**DNA-binding transcriptional dual regulator CRP (crp) in Escherichia coli**

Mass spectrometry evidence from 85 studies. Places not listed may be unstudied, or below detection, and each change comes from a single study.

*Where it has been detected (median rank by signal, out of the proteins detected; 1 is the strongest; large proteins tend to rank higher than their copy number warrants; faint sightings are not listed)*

• cultured cells (Escherichia coli with Piromyces finnis) [#150 of 1600 (1 study)]
• adhered cells [#140 of 1000 (1 study)]
• cultured cells (Escherichia coli with Escherichia virus T7) [#240 of 2700 (1 study)]
• cultured cells [#190 of 1600 (69 studies, middle half 140 to 260)]
• cultured cells (Escherichia coli with Escherichia phage hildybeyeler) [#270 of 2400 (1 study)]
• biofilm [#300 of 2100 (2 studies, 270 to 320)]
• cultured cells (Escherichia coli with Eggerthella lenta) [#430 of 1300 (1 study)]
• SNU-C5 cells (Homo sapiens with Escherichia coli) [#5100 of 9100 (1 study)]

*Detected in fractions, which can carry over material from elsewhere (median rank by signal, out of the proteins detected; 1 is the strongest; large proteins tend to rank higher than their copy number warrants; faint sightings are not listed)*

• cultured cells, membrane vesicles, gradient fraction 11 [#68 of 1900 (1 study)]
• cultured cells, membrane vesicles, gradient fraction 2 [#77 of 760 (1 study)]
• cultured cells, membrane vesicles, gradient fraction 10 [#100 of 1100 (1 study)]
• cultured cells, membrane vesicles [#120 of 1500 (1 study)]
• cultured cells, membrane vesicles, gradient fraction 8 [#140 of 2000 (1 study)]
• cultured cells, ribosomes [#91 of 660 (1 study)]
• cultured cells, membranes [#170 of 1600 (2 studies, 140 to 200)]
• cultured cells, membrane vesicles, gradient fraction 7 [#210 of 2000 (1 study)]
• cultured cells, inclusion bodies [#170 of 1100 (1 study)]
• cultured cells, insoluble fraction [#210 of 1500 (4 studies, 110 to 440)]
• cultured cells, membrane vesicles, gradient fraction 6 [#250 of 2000 (1 study)]
• cultured cells, Tris-soluble fraction [#160 of 830 (1 study)]
• cultured cells, soluble high molecular weight fraction [#250 of 1800 (1 study)]
• cultured cells, extracellular vesicles [#160 of 750 (1 study)]
• cultured cells, membrane vesicles, gradient fraction 3 [#280 of 1600 (1 study)]
• colony biofilm, outer membrane and extracellular matrix [#180 of 610 (1 study)]
• cultured cells, soluble fraction [#330 of 2100 (1 study)]
• cultured cells, membrane vesicles, gradient fraction 5 [#330 of 2000 (1 study)]
• cultured cells, OOPS interphase [#250 of 1100 (1 study)]
• cultured cells, protein aggregates [#410 of 2400 (1 study)]
• cultured cells, membrane vesicles, gradient fraction 4 [#410 of 2000 (1 study)]

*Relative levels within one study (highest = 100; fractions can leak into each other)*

• fractions of cultured cells: membrane vesicles, gradient fraction 11 100, membrane vesicles, gradient fraction 2 91, membrane vesicles 77, membrane vesicles, gradient fraction 10 75, down to membrane vesicles, gradient fraction 4 36
• fractions of cultured cells: Tris-soluble fraction 100, Tris/Triton X-100-soluble fraction 72, Tris/SDS-soluble fraction 42

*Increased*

• Escherichia coli K-12 MG1655 cells grown in Gutnick minimal medium and nitrogen-starved for 24 h | sdsR deletion vs wild type | 1.6x (n=3)
• human SNU-C5 colorectal cancer cells | EPEC-0 infection (2 h) vs uninfected | 3.3x (n=2)
• human SNU-C5 colorectal cancer cells | EPEC-1 infection (2 h) vs uninfected | 15x (n=2)
• human SNU-C5 colorectal cancer cells | EPEC-2 infection (2 h) vs uninfected | 11x (n=2)
• human SNU-C5 colorectal cancer cells | EPEC-1 TirAA infection (2 h) vs uninfected | 17x (n=2)

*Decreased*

• Escherichia coli K-12 cells growing in LB | 90 min outgrowth vs stationary phase (0 min) | 2.2x (n=2)

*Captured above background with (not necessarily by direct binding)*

• photoaffinity probe streptavidin pull-downs from Escherichia coli K-12 lysate | phosphohistidine analog probe pull-down vs methyl control probe pull-down | 2.4x (n=3)
• soluble lysate of Escherichia coli on Ni-NTA columns | Resc4 pull-down vs column without bait | 3.2x (n=2)

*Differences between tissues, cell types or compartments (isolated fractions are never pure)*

• Escherichia coli K-12 MG1655 cells grown in LB to early stationary phase | Tris/SDS-soluble fraction vs Tris-soluble fraction | 2.2x lower (n=3)
• Escherichia coli cultured cells | outer membrane vesicles vs parent whole bacteria | 23x higher (n=3)